## Ctsg (Cathepsin G) in Rattus norvegicus

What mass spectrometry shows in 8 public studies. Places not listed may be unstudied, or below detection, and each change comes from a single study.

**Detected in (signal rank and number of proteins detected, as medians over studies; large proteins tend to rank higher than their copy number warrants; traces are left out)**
* skin; no. 440 of 780 (1 study)
* blood; no. 690 of 1400 (1 study)
* biotube graft; no. 1100 of 1600 (1 study)
* thymus; no. 2100 of 3800 (1 study)
* spinal cord; no. 4200 of 7100 (1 study)

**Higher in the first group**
* 3 h after oleic acid vs before treatment — lung tissue of rats — 7.8x (n=3)
* 6 h after oleic acid vs before treatment — lung tissue of rats — 7.3x (n=3)
* 24 h after oleic acid vs before treatment — lung tissue of rats — 1.9x (n=3)

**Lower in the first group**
* morphine (10 mg/kg daily, 10 days) vs saline control — liver microsomal fraction of adult male Wistar rats — 1.7x (n=3)

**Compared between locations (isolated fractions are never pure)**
* defect callus with scaffold vs contralateral bone, non-diabetic rats, 21 days — femoral bone tissue of rats — 2.9x lower (n=4)
* defect callus with scaffold vs contralateral bone, diabetic rats, 21 days — femoral bone tissue of rats — 1.9x lower (n=4)